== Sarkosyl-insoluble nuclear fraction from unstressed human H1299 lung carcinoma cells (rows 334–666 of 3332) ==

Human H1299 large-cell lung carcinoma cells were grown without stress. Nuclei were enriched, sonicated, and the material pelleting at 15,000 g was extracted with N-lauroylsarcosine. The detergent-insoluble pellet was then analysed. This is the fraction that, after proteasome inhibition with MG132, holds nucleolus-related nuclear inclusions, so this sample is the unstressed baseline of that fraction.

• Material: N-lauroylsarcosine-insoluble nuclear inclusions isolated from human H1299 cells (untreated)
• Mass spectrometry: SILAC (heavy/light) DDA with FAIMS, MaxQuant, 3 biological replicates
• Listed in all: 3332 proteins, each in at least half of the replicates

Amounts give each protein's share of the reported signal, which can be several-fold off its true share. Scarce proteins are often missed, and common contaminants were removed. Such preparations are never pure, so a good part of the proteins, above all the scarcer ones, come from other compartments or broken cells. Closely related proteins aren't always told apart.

• RPS25, Small ribosomal subunit protein eS25	0.031%
• LMNB2, Lamin-B2	0.031%
• TUBB4B/TUBB4A, Tubulin beta-4B chain	0.031%
• UBR4, E3 ubiquitin-protein ligase UBR4	0.031%
• SDCBP, Syntenin-1	0.031%
• TPI1, Triosephosphate isomerase	0.031%
• SAFB2, Scaffold attachment factor B2	0.03%
• AP1M1, AP-1 complex subunit mu-1	0.03%
• AHCY, Adenosylhomocysteinase	0.03%
• GNL3L, Guanine nucleotide-binding protein-like 3-like protein	0.03%
• PSMB6, Proteasome subunit beta type-6	0.03%
• DARS1, Aspartate--tRNA ligase, cytoplasmic	0.03%
• FAF2, FAS-associated factor 2	0.03%
• AXL, Tyrosine-protein kinase receptor UFO	0.03%
• PSMB2, Proteasome subunit beta type-2	0.03%
• KRR1, KRR1 small subunit processome component homolog	0.029%
• KPNA2, Importin subunit alpha-1	0.029%
• CCT2, T-complex protein 1 subunit beta	0.029%
• URB1, Nucleolar pre-ribosomal-associated protein 1	0.029%
• JUP, Junction plakoglobin	0.029%
• HSPH1, Heat shock protein 105 kDa	0.029%
• RAB11B/RAB11A, Ras-related protein Rab-11B	0.029%
• TJP1, Tight junction protein 1	0.029%
• RBM39, RNA-binding protein 39	0.028%
• TBL3, Transducin beta-like protein 3	0.028%
• SIPA1L3, Signal-induced proliferation-associated 1-like protein 3	0.028%
• ATAD2, ATPase family AAA domain-containing protein 2	0.028%
• DDX31, ATP-dependent DNA helicase DDX31	0.028%
• POP1, Ribonucleases P/MRP protein subunit POP1	0.028%
• RPS7, Small ribosomal subunit protein eS7	0.028%
• TXN, Thioredoxin	0.027%
• WDR36, WD repeat-containing protein 36	0.027%
• RPL10, Large ribosomal subunit protein uL16	0.027%
• CDC23, Cell division cycle protein 23 homolog	0.027%
• HSD17B10, 3-hydroxyacyl-CoA dehydrogenase type-2	0.027%
• PGAM5, Serine/threonine-protein phosphatase PGAM5, mitochondrial	0.027%
• STAU2, Double-stranded RNA-binding protein Staufen homolog 2	0.027%
• PCBP1, Poly(rC)-binding protein 1	0.027%
• GNAI2, Guanine nucleotide-binding protein G(i) subunit alpha-2	0.027%
• PSMC2, 26S proteasome regulatory subunit 7	0.027%
• DDX56, Probable ATP-dependent RNA helicase DDX56	0.027%
• RPL37A, Large ribosomal subunit protein eL43	0.027%
• AATF, Protein AATF	0.027%
• ADAR, Double-stranded RNA-specific adenosine deaminase	0.027%
• EIF2S1, Eukaryotic translation initiation factor 2 subunit 1	0.026%
• EPB41L2, Erythrocyte membrane protein band 4.1 like 2	0.026%
• U2AF1, Splicing factor U2AF 35 kDa subunit	0.026%
• NUDC, Nuclear migration protein nudC	0.026%
• CDKN2A, Tumor suppressor ARF	0.026%
• THRAP3, Thyroid hormone receptor-associated protein 3	0.026%
• ASNS, Asparagine synthetase [glutamine-hydrolyzing]	0.026%
• EPRS1, Bifunctional glutamate/proline--tRNA ligase	0.026%
• NME1, Nucleoside diphosphate kinase A	0.026%
• SND1, Staphylococcal nuclease domain-containing protein 1	0.026%
• NOL8, Nucleolar protein 8	0.026%
• MCM5, DNA replication licensing factor MCM5	0.026%
• PCBP2, Poly(rC)-binding protein 2	0.026%
• PTBP1, Polypyrimidine tract-binding protein 1	0.026%
• NFKB2, Nuclear factor NF-kappa-B p100 subunit	0.026%
• YWHAB, 14-3-3 protein beta/alpha	0.025%
• AP2M1, AP-2 complex subunit mu	0.025%
• TUBB3, Tubulin beta-3 chain	0.025%
• TRIM25, E3 ubiquitin/ISG15 ligase TRIM25	0.025%
• RPF2, Ribosome production factor 2 homolog	0.025%
• CAMK2G, Calcium/calmodulin-dependent protein kinase type II subunit gamma	0.025%
• NOC2L, Nucleolar complex protein 2 homolog	0.025%
• RPLP2, Large ribosomal subunit protein P2	0.025%
• ARGLU1, Arginine and glutamate-rich protein 1	0.025%
• RCN2, Reticulocalbin-2	0.024%
• RPL9, Large ribosomal subunit protein uL6	0.024%
• EMD, Emerin	0.024%
• ARF4, ADP-ribosylation factor 4	0.024%
• HADHB, Trifunctional enzyme subunit beta, mitochondrial	0.024%
• AHNAK, Neuroblast differentiation-associated protein AHNAK	0.024%
• UQCRFS1/UQCRFS1P1, Cytochrome b-c1 complex subunit Rieske, mitochondrial	0.024%
• PSMA3, Proteasome subunit alpha type-3	0.024%
• UTP14A, U3 small nucleolar RNA-associated protein 14 homolog A	0.024%
• DNAJC9, DnaJ homolog subfamily C member 9	0.024%
• DDX47, Probable ATP-dependent RNA helicase DDX47	0.024%
• HUWE1, E3 ubiquitin-protein ligase HUWE1	0.024%
• CEP192, Centrosomal protein of 192 kDa	0.024%
• RBM34, RNA-binding protein 34	0.024%
• USP5, Ubiquitin carboxyl-terminal hydrolase 5	0.023%
• FLII, Protein flightless-1 homolog	0.023%
• PSMC1, 26S proteasome regulatory subunit 4	0.023%
• CCDC86, Coiled-coil domain-containing protein 86	0.023%
• RBM15, RNA-binding protein 15	0.023%
• PPIB, Peptidyl-prolyl cis-trans isomerase B	0.023%
• RAP1B/RAP1BL, Ras-related protein Rap-1b	0.023%
• ASCC3, Activating signal cointegrator 1 complex subunit 3	0.023%
• SUGP2, SURP and G-patch domain-containing protein 2	0.023%
• DNAJB6, DnaJ homolog subfamily B member 6	0.023%
• SURF6, Surfeit locus protein 6	0.023%
• SLC25A13, Electrogenic aspartate/glutamate antiporter SLC25A13, mitochondrial	0.023%
• ZC3H18, Zinc finger CCCH domain-containing protein 18	0.022%
• RPL7L1, Ribosomal protein uL30-like	0.022%
• CLINT1, Clathrin interactor 1	0.022%
• PLXNA1/PLXNA3, Plexin-A1	0.022%
• ACACA, Acetyl-CoA carboxylase 1	0.022%
• DDX50, ATP-dependent RNA helicase DDX50	0.021%
• TDRD12, Putative ATP-dependent RNA helicase TDRD12	0.021%
• WRN, Bifunctional 3'-5' exonuclease/ATP-dependent helicase WRN	0.021%
• SUN1, SUN domain-containing protein 1	0.021%
• EEF1D, Elongation factor 1-delta	0.021%
• FTH1, Ferritin heavy chain	0.021%
• RRP7A, Ribosomal RNA-processing protein 7 homolog A	0.021%
• SRP68, Signal recognition particle subunit SRP68	0.021%
• NXF2/NXF5, Nuclear RNA export factor 2	0.021%
• MYO1B, Unconventional myosin-Ib	0.021%
• CDC5L, Cell division cycle 5-like protein	0.021%
• SMCHD1, Structural maintenance of chromosomes flexible hinge domain-containing protein 1	0.021%
• DMAC2, Distal membrane-arm assembly complex protein 2	0.021%
• AKAP8L, A-kinase anchor protein 8-like	0.021%
• ABCF1, ATP-binding cassette sub-family F member 1	0.021%
• UTP3, Something about silencing protein 10	0.02%
• SBDS, Ribosome maturation protein SBDS	0.02%
• UTP15, U3 small nucleolar RNA-associated protein 15 homolog	0.02%
• RRP1B, Ribosomal RNA processing protein 1 homolog B	0.02%
• MRTO4, mRNA turnover protein 4 homolog	0.02%
• SSRP1, FACT complex subunit SSRP1	0.02%
• CAVIN1, Caveolae-associated protein 1	0.02%
• PRPF40A, Pre-mRNA-processing factor 40 homolog A	0.02%
• RARS1, Arginine--tRNA ligase, cytoplasmic	0.02%
• UTP18, U3 small nucleolar RNA-associated protein 18 homolog	0.02%
• COX4I1, Cytochrome c oxidase subunit 4 isoform 1, mitochondrial	0.02%
• ZNF800, Zinc finger protein 800	0.02%
• LDHA, L-lactate dehydrogenase A chain	0.02%
• GLUD1/GLUD2, Glutamate dehydrogenase 1, mitochondrial	0.02%
• HERC2, E3 ubiquitin-protein ligase HERC2	0.02%
• OGDH, 2-oxoglutarate dehydrogenase complex component E1	0.02%
• YWHAE, 14-3-3 protein epsilon	0.02%
• RPS19, Small ribosomal subunit protein eS19	0.02%
• AARS1, Alanine--tRNA ligase, cytoplasmic	0.019%
• ZNF281, Zinc finger protein 281	0.019%
• PHGDH, D-3-phosphoglycerate dehydrogenase	0.019%
• HSPA4, Heat shock 70 kDa protein 4	0.019%
• SMC4, Structural maintenance of chromosomes protein 4	0.019%
• PITRM1, Presequence protease, mitochondrial	0.019%
• HP1BP3, Heterochromatin protein 1-binding protein 3	0.019%
• GNL2, Nucleolar GTP-binding protein 2	0.019%
• SORL1, Sortilin-related receptor	0.019%
• PSMD14, 26S proteasome non-ATPase regulatory subunit 14	0.019%
• EZR/RDX, Ezrin	0.019%
• POLR2B, DNA-directed RNA polymerase II subunit RPB2	0.019%
• TBCB, Tubulin-folding cofactor B	0.019%
• YWHAG, 14-3-3 protein gamma	0.018%
• STAU1, Double-stranded RNA-binding protein Staufen homolog 1	0.018%
• KMT2A, Histone-lysine N-methyltransferase 2A	0.018%
• NOL9, Polynucleotide 5'-hydroxyl-kinase NOL9	0.018%
• SLC25A3, Solute carrier family 25 member 3	0.018%
• ACTN1, Alpha-actinin-1	0.018%
• RFWD3, E3 ubiquitin-protein ligase RFWD3	0.018%
• KRI1, Protein KRI1 homolog	0.018%
• RRAS, Ras-related protein R-Ras	0.018%
• SRSF3, Serine/arginine-rich splicing factor 3	0.018%
• FABP5, Fatty acid-binding protein 5	0.018%
• KIF14, Kinesin-like protein KIF14	0.018%
• EIF3A, Eukaryotic translation initiation factor 3 subunit A	0.018%
• MACF1, Microtubule-actin cross-linking factor 1, isoforms 1/2/3/4/5	0.018%
• RBM4, RNA-binding protein 4	0.018%
• POLRMT, DNA-directed RNA polymerase, mitochondrial	0.018%
• POLR2A, DNA-directed RNA polymerase II subunit RPB1	0.018%
• SERPINE1, Plasminogen activator inhibitor 1	0.018%
• CCT7, T-complex protein 1 subunit eta	0.017%
• LUC7L2, Luc7-like protein	0.017%
• ANXA5, Annexin A5	0.017%
• TOP2B, DNA topoisomerase 2-beta	0.017%
• MARCHF7, E3 ubiquitin-protein ligase MARCHF7	0.017%
• PRPF19, Pre-mRNA-processing factor 19	0.017%
• UTP6, U3 small nucleolar RNA-associated protein 6 homolog	0.017%
• TBK1, Serine/threonine-protein kinase TBK1	0.017%
• CS, Citrate synthase, mitochondrial	0.017%
• ACO2, Aconitate hydratase, mitochondrial	0.017%
• XRN1, 5'-3' exoribonuclease 1	0.017%
• EFTUD2, 116 kDa U5 small nuclear ribonucleoprotein component	0.017%
• BAZ2A, Bromodomain adjacent to zinc finger domain protein 2A	0.017%
• SRSF9, Serine/arginine-rich splicing factor 9	0.016%
• SART1, U4/U6.U5 tri-snRNP-associated protein 1	0.016%
• YTHDC2, 3'-5' RNA helicase YTHDC2	0.016%
• LAMB2, Laminin subunit beta-2	0.016%
• CHD4, Chromodomain-helicase-DNA-binding protein 4	0.016%
• PRDX4, Peroxiredoxin-4	0.016%
• RPF1, Ribosome production factor 1	0.016%
• TUBB6, Tubulin beta-6 chain	0.016%
• RPS10/RPS10P5, Small ribosomal subunit protein eS10	0.016%
• EIF2S2, Eukaryotic translation initiation factor 2 subunit 2	0.016%
• BCLAF1, Bcl-2-associated transcription factor 1	0.016%
• SUMO2, Small ubiquitin-related modifier 2	0.016%
• VDAC3, Non-selective voltage-gated ion channel VDAC3	0.016%
• CCT4, T-complex protein 1 subunit delta	0.016%
• PSMB3, Proteasome subunit beta type-3	0.016%
• CAMK2D, Calcium/calmodulin-dependent protein kinase type II subunit delta	0.015%
• YES1, Tyrosine-protein kinase Yes	0.015%
• DDX51, ATP-dependent RNA helicase DDX51	0.015%
• MAGED1, Melanoma-associated antigen D1	0.015%
• NOP53, Ribosome biogenesis protein NOP53	0.015%
• WDR43, WD repeat-containing protein 43	0.015%
• SPATS2L, SPATS2-like protein	0.015%
• NAMPT, Nicotinamide phosphoribosyltransferase	0.015%
• VARS1, Valine--tRNA ligase	0.015%
• AP1G1, AP-1 complex subunit gamma-1	0.015%
• UTP4, U3 small nucleolar RNA-associated protein 4 homolog	0.015%
• ERH, Enhancer of rudimentary homolog	0.015%
• TRA2B, Transformer-2 protein homolog beta	0.015%
• ATP2A2, Sarcoplasmic/endoplasmic reticulum calcium ATPase 2	0.015%
• NSD2, Histone-lysine N-methyltransferase NSD2	0.015%
• NQO1, NAD(P)H dehydrogenase [quinone] 1	0.015%
• CORO1C, Coronin-1C	0.015%
• GAK, Cyclin-G-associated kinase	0.015%
• CCT3, T-complex protein 1 subunit gamma	0.015%
• NDUFS3, NADH dehydrogenase [ubiquinone] iron-sulfur protein 3, mitochondrial	0.015%
• MRPS15, Small ribosomal subunit protein uS15m	0.015%
• PDHA1, Pyruvate dehydrogenase E1 component subunit alpha, somatic form, mitochondrial	0.015%
• TTF1, Transcription termination factor 1	0.015%
• NUP205, Nuclear pore complex protein Nup205	0.014%
• PSMC5, 26S proteasome regulatory subunit 8	0.014%
• MPHOSPH10, U3 small nucleolar ribonucleoprotein protein MPP10	0.014%
• EXOSC10, Exosome complex component 10	0.014%
• DDX46, Probable ATP-dependent RNA helicase DDX46	0.014%
• H1-0, Histone H1.0	0.014%
• ILF2, Interleukin enhancer-binding factor 2	0.014%
• XPO1, Exportin-1	0.014%
• MARS1, Methionine--tRNA ligase, cytoplasmic	0.014%
• HNRNPUL2, Heterogeneous nuclear ribonucleoprotein U-like protein 2	0.014%
• HDAC6, Protein deacetylase HDAC6	0.014%, found in 2 of 3
• P4HB, Protein disulfide-isomerase	0.014%
• MYL6, Myosin light polypeptide 6	0.014%
• PDCD6IP, Programmed cell death 6-interacting protein	0.014%
• CEP55, Centrosomal protein of 55 kDa	0.014%
• RPS17, Small ribosomal subunit protein eS17	0.014%
• SQOR, Sulfide:quinone oxidoreductase, mitochondrial	0.014%
• NCAPH, Condensin complex subunit 2	0.014%
• NOL7, U3 small nucleolar RNA-associated protein NOL7	0.014%
• SENP1, Sentrin-specific protease 1	0.014%
• EIF3I, Eukaryotic translation initiation factor 3 subunit I	0.014%
• TMPO, Lamina-associated polypeptide 2, isoform alpha	0.014%
• EIF2S3/EIF2S3B, Eukaryotic translation initiation factor 2 subunit 3	0.014%
• GARS1, Glycine--tRNA ligase	0.014%
• PXN, Paxillin	0.014%
• TPM3, Tropomyosin alpha-3 chain	0.014%
• URB2, Unhealthy ribosome biogenesis protein 2 homolog	0.014%
• DDX42, ATP-dependent RNA helicase DDX42	0.014%
• RPS26/RPS26P11, Small ribosomal subunit protein eS26	0.014%
• MSH6, DNA mismatch repair protein Msh6	0.014%
• TRMT10C, tRNA methyltransferase 10 homolog C	0.014%
• IMP4, U3 small nucleolar ribonucleoprotein protein IMP4	0.014%
• SNRPD2, Small nuclear ribonucleoprotein Sm D2	0.014%
• FDPS, Farnesyl pyrophosphate synthase	0.013%
• ZNF638, Zinc finger protein 638	0.013%
• NAP1L1, Nucleosome assembly protein 1-like 1	0.013%
• IQGAP3, Ras GTPase-activating-like protein IQGAP3	0.013%
• PRPF6, Pre-mRNA-processing factor 6	0.013%
• DBN1, Drebrin	0.013%
• NOL6, Nucleolar protein 6	0.013%
• DNAAF5, Dynein axonemal assembly factor 5	0.013%
• PRDX6, Peroxiredoxin-6	0.013%
• SLX9, Ribosome biogenesis protein SLX9 homolog	0.013%
• NDUFS1, NADH-ubiquinone oxidoreductase 75 kDa subunit, mitochondrial	0.013%
• UMPS, Uridine 5'-monophosphate synthase	0.013%
• KCMF1, E3 ubiquitin-protein ligase KCMF1	0.013%
• BLVRB, Flavin reductase (NADPH)	0.013%
• PLD1, Phospholipase D1	0.013%
• LMCD1, LIM and cysteine-rich domains protein 1	0.013%, found in 2 of 3
• PRKCSH, Glucosidase 2 subunit beta	0.013%
• REXO4, RNA exonuclease 4	0.013%
• PSMD2, 26S proteasome non-ATPase regulatory subunit 2	0.013%
• CPVL, Probable serine carboxypeptidase CPVL	0.013%
• SRSF7, Serine/arginine-rich splicing factor 7	0.013%
• IMP3, U3 small nucleolar ribonucleoprotein protein IMP3	0.013%
• FSCN1, Fascin	0.013%
• SNRPD1, Small nuclear ribonucleoprotein Sm D1	0.013%
• PRNP, Major prion protein	0.013%
• EIF5A/EIF5AL1, Eukaryotic translation initiation factor 5A-1	0.013%
• RFC1, Replication factor C subunit 1	0.013%
• STOML2, Stomatin-like protein 2, mitochondrial	0.013%
• RPN2, Dolichyl-diphosphooligosaccharide--protein glycosyltransferase subunit 2	0.013%
• EIF2AK2, Interferon-induced, double-stranded RNA-activated protein kinase	0.013%
• RPL18A, Large ribosomal subunit protein eL20	0.013%
• GTF3C1, General transcription factor 3C polypeptide 1	0.013%
• AAAS, Aladin	0.013%
• NPEPPS, Puromycin-sensitive aminopeptidase	0.013%
• KARS1, Lysine--tRNA ligase	0.013%
• LARP1, La-related protein 1	0.013%
• NOC4L, Nucleolar complex protein 4 homolog	0.012%
• EPG5, Ectopic P granules protein 5 homolog	0.012%
• ETFA, Electron transfer flavoprotein subunit alpha, mitochondrial	0.012%
• AP3D1, AP-3 complex subunit delta-1	0.012%
• CTSD, Cathepsin D	0.012%
• PUM3, Pumilio homolog 3	0.012%
• ESF1, ESF1 homolog	0.012%
• NUP155, Nuclear pore complex protein Nup155	0.012%
• CCNT1, Cyclin-T1	0.012%
• DSG2, Desmoglein-2	0.012%
• WRNIP1, ATPase WRNIP1	0.012%
• ZNF644, Zinc finger protein 644	0.012%
• PABPC4, Polyadenylate-binding protein 4	0.012%
• SRSF2/SRSF8, Serine/arginine-rich splicing factor 2	0.012%
• PLD3, 5'-3' exonuclease PLD3	0.012%
• HBS1L, HBS1-like protein	0.012%
• MAGED2, Melanoma-associated antigen D2	0.012%
• TRIM56, E3 ubiquitin-protein ligase TRIM56	0.012%
• CPM, Carboxypeptidase M	0.012%
• PGAM1/PGAM2/PGAM4, Phosphoglycerate mutase 1	0.012%
• NUMA1, Nuclear mitotic apparatus protein 1	0.012%
• CDK5RAP2, CDK5 regulatory subunit-associated protein 2	0.012%
• MCM4, DNA replication licensing factor MCM4	0.012%
• MYH10, Myosin-10	0.012%
• MT-CO2, Cytochrome c oxidase subunit 2	0.012%
• RIOX1, Ribosomal oxygenase 1	0.012%
• DDX1, ATP-dependent RNA helicase DDX1	0.012%
• SLTM, SAFB-like transcription modulator	0.012%
• CNTROB, Centrobin	0.012%
• CANX, Calnexin	0.012%
• RDH11, Retinol dehydrogenase 11	0.012%
• GOT1, Aspartate aminotransferase, cytoplasmic	0.012%
• MOV10, Helicase MOV-10	0.012%
• SLC25A1, Tricarboxylate transport protein, mitochondrial	0.012%
• CPNE8/CPNE5, Copine-8	0.012%
• RCL1, RNA 3'-terminal phosphate cyclase-like protein	0.012%
• RBM19, Probable RNA-binding protein 19	0.012%
• TECR, Very-long-chain enoyl-CoA reductase	0.011%
• PPP2R1A, Serine/threonine-protein phosphatase 2A 65 kDa regulatory subunit A alpha isoform	0.011%
• SEPTIN7, Septin-7	0.011%
• MRPL11, Large ribosomal subunit protein uL11m	0.011%
• PFKM, ATP-dependent 6-phosphofructokinase, muscle type	0.011%
• RPL32, Large ribosomal subunit protein eL32	0.011%
• SRSF10, Serine/arginine-rich splicing factor 10	0.011%
• LAP3, Cytosol aminopeptidase	0.011%
• SETX, Probable helicase senataxin	0.011%, found in 2 of 3
• A0A8I5KWQ7, Krev interaction trapped protein 1	0.011%
• APMAP, Adipocyte plasma membrane-associated protein	0.011%
• TRAP1, Heat shock protein 75 kDa, mitochondrial	0.011%
• CSNK2A3/CSNK2A1, Casein kinase II subunit alpha 3	0.011%